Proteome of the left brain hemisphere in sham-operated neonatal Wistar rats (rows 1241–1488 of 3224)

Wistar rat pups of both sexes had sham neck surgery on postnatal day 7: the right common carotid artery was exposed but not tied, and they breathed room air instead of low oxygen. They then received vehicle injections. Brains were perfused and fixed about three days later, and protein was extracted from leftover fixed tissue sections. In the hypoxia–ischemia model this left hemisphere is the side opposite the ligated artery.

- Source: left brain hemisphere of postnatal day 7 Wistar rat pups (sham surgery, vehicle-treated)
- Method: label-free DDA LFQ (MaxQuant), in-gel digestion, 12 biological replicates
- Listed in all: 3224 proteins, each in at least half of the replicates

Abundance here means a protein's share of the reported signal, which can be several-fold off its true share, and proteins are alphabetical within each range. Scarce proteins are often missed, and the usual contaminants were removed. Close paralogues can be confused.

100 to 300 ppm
- Arvcf, Splicing regulator ARVCF [B4F7F3]
- Cap2, Adenylyl cyclase-associated protein 2 [P52481]
- Fth1, Ferritin heavy chain [P19132]
- Gabrg2, Gamma-aminobutyric acid receptor subunit gamma-2 [P18508]
- H1-5, Histone H1.5 [D3ZBN0]
- Homer1, Homer protein homolog 1 [Q9Z214]
- Mug1, Murinoglobulin-1 [Q03626]
- NP_001101932.2, monofunctional C1-tetrahydrofolate synthase, mitochondrial
- NP_001102452.2, cofilin-2
- Pafah1b3, Platelet-activating factor acetylhydrolase IB subunit alpha1 [O35263]
- Ppp1r9b, Neurabin-2 [O35274]
- Ptk2b, Protein-tyrosine kinase 2-beta [P70600]
- Rnh1, Ribonuclease inhibitor [P29315]
- Stx7, Syntaxin-7 [O70257]
- Sugt1, Protein SGT1 homolog [B0BN85]
- XP_006242163.1, ran GTPase-activating protein 1 isoform X2
- XP_006247535.1, protein FAM171A2 isoform X2
- XP_006248299.1, protein TFG isoform X3
- XP_006254985.1, NAD-dependent malic enzyme, mitochondrial isoform X1
- XP_017455061.1, annexin A7 isoform X2

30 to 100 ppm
- Abhd12, Lysophosphatidylserine lipase ABHD12 [Q6AYT7]
- Adk, Adenosine kinase [Q64640]
- Ahi1, Jouberin [Q6DTM3]
- Aimp2, Aminoacyl tRNA synthase complex-interacting multifunctional protein 2 [Q32PX2]
- Ak3, GTP:AMP phosphotransferase AK3, mitochondrial [P29411]
- Akt3, RAC-gamma serine/threonine-protein kinase [Q63484]
- Anp32b, Acidic leucine-rich nuclear phosphoprotein 32 family member B [Q9EST6]
- Anxa3, Annexin A3 [P14669]
- Apeh, Acylamino-acid-releasing enzyme [P13676]
- Apmap, Adipocyte plasma membrane-associated protein [Q7TP48]
- Aprt, Adenine phosphoribosyltransferase [P36972]
- Arf4, ADP-ribosylation factor 4 [P61751]
- Arpc5, Actin-related protein 2/3 complex subunit 5 [Q4KLF8]
- Atp5f1d, ATP synthase F(1) complex subunit delta, mitochondrial [P35434]
- Atp5if1, ATPase inhibitor, mitochondrial [Q03344]
- Bzw2, eIF5-mimic protein 1 [Q9WTT7]
- Camkk2, Calcium/calmodulin-dependent protein kinase kinase 2 [O88831]
- Camsap2, Calmodulin-regulated spectrin-associated protein 2 [D4AEC2]
- Casp3, Caspase-3 [P55213]
- Clta, Clathrin light chain A [P08081]
- Cltb, Clathrin light chain B [P08082]
- Cnn3, Calponin-3 [P37397]
- Crk, Adapter molecule crk [Q63768]
- Csnk2b, Casein kinase II subunit beta [P67874]
- Dnajc5, DnaJ homolog subfamily C member 5 [P60905]
- Dpp10, Inactive dipeptidyl peptidase 10 [Q6Q629]
- Dynll2, Dynein light chain 2, cytoplasmic [Q78P75]
- Eif3j, Eukaryotic translation initiation factor 3 subunit J [A0JPM9]
- Eif4a3, Eukaryotic initiation factor 4A-III [Q3B8Q2]
- Eif5b, Eukaryotic translation initiation factor 5B [B2GUV7]
- Epn1, Epsin-1 [O88339]
- Etfb, Electron transfer flavoprotein subunit beta [Q68FU3]
- Exoc2, Exocyst complex component 2 [O54921]
- Exoc5, Exocyst complex component 5 [P97878]
- Flot1, Flotillin-1 [Q9Z1E1]
- Fxr1, RNA-binding protein FXR1 [Q5XI81]
- Fxyd6, FXYD domain-containing ion transport regulator 6 [Q91XV6]
- Gad1, Glutamate decarboxylase 1 [P18088]
- Gak, Cyclin-G-associated kinase [P97874]
- Ggt7, Glutathione hydrolase 7 [Q99MZ4]
- Gmpr, GMP reductase 1 [Q9Z244]
- Gnb5, Guanine nucleotide-binding protein subunit beta-5 [P62882]
- Grb2, Growth factor receptor-bound protein 2 [P62994]
- Gripap1, GRIP1-associated protein 1 [Q9JHZ4]
- Grm7, Metabotropic glutamate receptor 7 [P35400]
- Gtpbp1, GTP-binding protein 1 [D2XV59]
- Hadh, Hydroxyacyl-coenzyme A dehydrogenase, mitochondrial [Q9WVK7]
- Hap1, Huntingtin-associated protein 1 [P54256]
- Hdgfl3, Hepatoma-derived growth factor-related protein 3 [Q923W4]
- Hnrnph2, Heterogeneous nuclear ribonucleoprotein H2 [Q6AY09]
- Hsd17b12, Very-long-chain 3-oxoacyl-CoA reductase [Q6P7R8]
- Idi1, Isopentenyl-diphosphate Delta-isomerase 1 [O35760]
- Impdh2, Inosine-5'-monophosphate dehydrogenase 2 [E9PU28]
- Itih3, Inter-alpha-trypsin inhibitor heavy chain H3 [Q63416]
- Itpa, Inosine triphosphate pyrophosphatase [D3ZW55]
- Kif5a, Kinesin heavy chain isoform 5A [Q6QLM7]
- Lrpap1, Alpha-2-macroglobulin receptor-associated protein [Q99068]
- Lrrc4b, Leucine-rich repeat-containing protein 4B [P0CC10]
- Map1lc3b, Microtubule-associated protein 1 light chain 3 beta [Q62625]
- Mff, Mitochondrial fission factor [Q4KM98]
- Mob4, MOB-like protein phocein [Q9QYW3]
- Mri1, Methylthioribose-1-phosphate isomerase [Q5HZE4]
- Mvd, Diphosphomevalonate decarboxylase [Q62967]
- Mybbp1a, Myb-binding protein 1A [O35821]
- Myg1, MYG1 exonuclease [Q641W2]
- Nampt, Nicotinamide phosphoribosyltransferase [Q80Z29]
- Ncln, BOS complex subunit NCLN [Q5XIA1]
- Nell2, Protein kinase C-binding protein NELL2 [Q62918]
- Nf1, Neurofibromin [P97526]
- NP_001003673.1, mitochondrial-processing peptidase subunit alpha
- NP_001004227.1, RNA 3-terminal phosphate cyclase
- NP_001008318.1, endoplasmic reticulum resident protein 44 precursor
- NP_001009422.1, protein NipSnap homolog 3A
- NP_001020573.1, uridine 5-monophosphate synthase
- NP_001020869.1, splicing factor 3A subunit 3
- NP_001020903.1, nucleolar protein 56
- NP_001029040.1, surfeit locus protein 4
- NP_001029071.1, spermine synthase
- NP_001037707.1, pyruvate dehydrogenase protein X component, mitochondrial
- NP_001041512.1, receptor expression-enhancing protein 2
- NP_001093999.1, thioredoxin-related transmembrane protein 4 precursor
- NP_001094176.1, long-chain fatty acid transport protein 4
- NP_001094272.1, amyloid-like protein 1 precursor
- NP_001094301.1, 26S proteasome non-ATPase regulatory subunit 8
- NP_001099458.2, plexin-A2
- NP_001099744.1, retinaldehyde-binding protein 1
- NP_001100653.1, 60 kDa SS-A/Ro ribonucleoprotein
- NP_001100719.1, catechol O-methyltransferase domain-containing protein 1
- NP_001101086.1, copine-5
- NP_001101131.1, zinc finger C2HC domain-containing protein 1A
- NP_001101141.1, PI-PLC X domain-containing protein 3
- NP_001101618.1, ras-related protein Rab-39A
- NP_001101654.2, dedicator of cytokinesis protein 3
- NP_001101856.2, exportin-7
- NP_001102181.1, sorting nexin-6
- NP_001102310.1, signal recognition particle 68 kDa protein
- NP_001102591.1, signal transducing adapter molecule 1
- NP_001102761.1, H2A.X variant histone
- NP_001102913.1, NADH dehydrogenase [ubiquinone] 1 beta subcomplex subunit 10
- NP_001121156.1, cytochrome c oxidase subunit NDUFA4
- NP_001129187.1, tripartite motif-containing protein 67
- NP_001129190.1, phosphatidylinositol 3,4,5-trisphosphate-dependent Rac exchanger 1 protein
- NP_001164071.1, myosin-11
- NP_001178745.2, constitutive coactivator of PPAR-gamma-like protein 1
- NP_001178789.1, actin-related protein 3B
- NP_001258234.1, protein phosphatase 1 regulatory subunit 21
- NP_001258259.1, thioredoxin domain-containing protein 5 precursor
- NP_001258525.1, MMS19 nucleotide excision repair protein homolog
- NP_001316065.1, ubiquitin-conjugating enzyme E2 L3
- NP_058960.2, proteasome activator complex subunit 1
- NP_068530.1, translin
- NP_071789.2, scaffold attachment factor B1
- NP_072119.2, cathepsin B preproprotein
- NP_114461.3, NEDD8-activating enzyme E1 regulatory subunit
- NP_445899.1, histone deacetylase 2
- NP_446358.2, glutathione reductase
- NP_596879.1, RNA-binding protein 14
- NP_620262.2, acyl-coenzyme A thioesterase 2, mitochondrial
- NP_853665.2, phospholipid phosphatase-related protein type 3
- Nudt21, Cleavage and polyadenylation specificity factor subunit 5 [Q4KM65]
- Ogdhl, 2-oxoglutarate dehydrogenase-like, mitochondrial [D3ZQD3]
- Pak2, Serine/threonine-protein kinase PAK 2 [Q64303]
- Palm, Paralemmin-1 [Q920Q0]
- Pcmt1, Protein-L-isoaspartate(D-aspartate) O-methyltransferase [P22062]
- Pdlim5, PDZ and LIM domain protein 5 [Q62920]
- Phyhip, Phytanoyl-CoA hydroxylase-interacting protein [Q568Z9]
- Plcg1, 1-phosphatidylinositol 4,5-bisphosphate phosphodiesterase gamma-1 [P10686]
- Ppp1cb, Serine/threonine-protein phosphatase PP1-beta catalytic subunit [P62142]
- Prdx3, Thioredoxin-dependent peroxide reductase, mitochondrial [Q9Z0V6]
- Prkra, Interferon-inducible double-stranded RNA-dependent protein kinase activator A [Q4V8C7]
- Psap, Prosaposin [P10960]
- Ptbp1, Polypyrimidine tract-binding protein 1 [Q00438]
- Rab18, Ras-related protein Rab-18 [Q5EB77]
- Rab35, Ras-related protein Rab-35 [Q5U316]
- Rab5a, Ras-related protein Rab-5A [M0RC99]
- Rgs7, Regulator of G-protein signaling 7 [P49803]
- Rpl27a, Large ribosomal subunit protein uL15 [P18445]
- Rpl32, Large ribosomal subunit protein eL32 [P62912]
- Rplp2, Large ribosomal subunit protein P2 [P02401]
- Rps15a, Small ribosomal subunit protein uS8 [P62246]
- Rps26, Small ribosomal subunit protein eS26 [P62856]
- Ryr2, Ryanodine receptor 2 [B0LPN4]
- Slc2a3, Solute carrier family 2, facilitated glucose transporter member 3 [Q07647]
- Slc32a1, Vesicular inhibitory amino acid transporter [O35458]
- Snx3, Sorting nexin-3 [Q5U211]
- Sod2, Superoxide dismutase [Mn], mitochondrial [P07895]
- Sparcl1, SPARC-like protein 1 [P24054]
- Srp54, Signal recognition particle subunit SRP54 [Q6AYB5]
- Srr, Serine racemase [Q76EQ0]
- Srsf2, Serine/arginine-rich splicing factor 2 [Q6PDU1]
- Srsf5, Serine/arginine-rich splicing factor 5 [Q09167]
- Stau2, Double-stranded RNA-binding protein Staufen homolog 2 [Q68SB1]
- Stub1, E3 ubiquitin-protein ligase CHIP [A6HD62]
- Tagln3, Transgelin-3 [P37805]
- Taok1, Serine/threonine-protein kinase TAO1 [O88664]
- Thy1, Thy-1 membrane glycoprotein [P01830]
- Tmed10, Transmembrane emp24 domain-containing protein 10 [Q63584]
- Tmem132a, Transmembrane protein 132A [Q80WF4]
- Tmpo, Lamina-associated polypeptide 2, isoform beta [Q62733]
- Tppp, Tubulin polymerization-promoting protein [D3ZQL7]
- Tprg1l, Tumor protein p63-regulated gene 1-like protein [A8WCF8]
- Trim46, Tripartite motif-containing protein 46 [A0A0G2JXN2]
- Tsg101, Tumor susceptibility gene 101 protein [Q6IRE4]
- Ttyh1, Protein tweety homolog 1 [P0C5X8]
- Txn, Thioredoxin [P11232]
- Uba3, NEDD8-activating enzyme E1 catalytic subunit [Q99MI7]
- Usp10, Ubiquitin carboxyl-terminal hydrolase 10 [Q3KR59]
- Usp11, Ubiquitin carboxyl-terminal hydrolase 11 [Q5D006]
- Vcpip1, Deubiquitinating protein VCPIP1 [Q8CF97]
- Vps50, Syndetin [F1LSG8]
- XP_006231897.1, transcription factor BTF3 isoform X1
- XP_006232116.1, zinc finger RNA-binding protein isoform X2
- XP_006232816.1, secretory carrier-associated membrane protein 3 isoform X2
- XP_006232932.1, tudor and KH domain-containing protein isoform X1
- XP_006233600.1, leucine-rich repeat-containing protein 40 isoform X1
- XP_006235190.1, D-aminoacyl-tRNA deacylase 1 isoform X1
- XP_006237462.1, chromodomain-helicase-DNA-binding protein 4 isoform X7
- XP_006238843.1, CTP synthase 1 isoform X1
- XP_006241515.1, serine hydroxymethyltransferase, mitochondrial isoform X1
- XP_006241582.1, protein LYRIC isoform X1
- XP_006247402.1, RUN domain-containing protein 3A isoform X7
- XP_006252938.1, coatomer subunit epsilon isoform X1
- XP_006254737.1, transcription elongation regulator 1 isoform X3
- XP_006256144.1, large proline-rich protein BAG6 isoform X1
- XP_008760018.1, GTPase-activating protein and VPS9 domain-containing protein 1 isoform X6
- XP_008764647.1, unconventional myosin-VI isoform X3
- XP_017447111.1, tumor protein D54 isoform X14
- XP_017449793.1, inositol-tetrakisphosphate 1-kinase isoform X1
- XP_017450009.1, centrosomal protein of 170 kDa protein B isoform X2
- XP_038935163.1, trafficking protein particle complex subunit 9 isoform X7
- XP_038935330.1, DAZ-associated protein 1 isoform X4
- XP_038935422.1, kinesin light chain 2 isoform X1
- XP_038937814.1, copine-4 isoform X2
- XP_038938568.1, microtubule-associated protein 4 isoform X24
- XP_038941278.1, TBC1 domain family member 24 isoform X2
- XP_038941449.1, vacuolar protein sorting-associated protein 53 homolog isoform X1
- XP_038942075.1, protein TANC2 isoform X1
- XP_038942849.1, protein quaking isoform X3
- XP_038943188.1, developmentally-regulated GTP-binding protein 2 isoform X1
- XP_038943360.1, cytoplasmic phosphatidylinositol transfer protein 1 isoform X3
- XP_038943476.1, tether containing UBX domain for GLUT4 isoform X2
- XP_038944049.1, importin subunit alpha-5 isoform X1
- XP_038944576.1, kalirin isoform X11
- XP_038944599.1, roundabout homolog 2 isoform X1
- XP_038945262.1, protein furry homolog isoform X6
- XP_038945835.1, EVI5-like protein isoform X1
- XP_038947420.1, transport and Golgi organization protein 1 homolog isoform X1
- XP_038947644.1, ubiquitin-conjugating enzyme E2 K isoform X1
- XP_038947687.1, NAC-alpha domain-containing protein 1 isoform X1
- XP_038947760.1, WD repeat and FYVE domain-containing protein 3 isoform X5
- XP_038947810.1, exocyst complex component 1 isoform X4
- XP_038948855.1, capping protein inhibiting regulator of actin dynamics isoform X4
- XP_038949588.1, protein transport protein Sec24C isoform X4
- XP_038950373.1, nischarin isoform X3
- XP_038950482.1, protein Hook homolog 3 isoform X1
- XP_038950554.1, SURP and G-patch domain-containing protein 2 isoform X1
- XP_038951860.1, protein transport protein Sec61 subunit alpha isoform X1
- XP_038953477.1, CCR4-NOT transcription complex subunit 1 isoform X8
- XP_038954552.1, calcium uniporter protein, mitochondrial isoform X1
- XP_038955697.1, WD repeat-containing protein 13 isoform X2
- XP_038960016.1, Golgi reassembly-stacking protein 2 isoform X1
- XP_038960540.1, eukaryotic translation initiation factor 2 subunit 2 isoform X1
- XP_038962417.1, protein FAM98B
- XP_038963606.1, COP9 signalosome complex subunit 7a isoform X4
- XP_038964085.1, exocyst complex component 6B isoform X1
- XP_038964501.1, disintegrin and metalloproteinase domain-containing protein 22 isoform X13
- XP_038964953.1, contactin-associated protein-like 2 isoform X1
- XP_038965541.1, polyadenylate-binding protein 4 isoform X4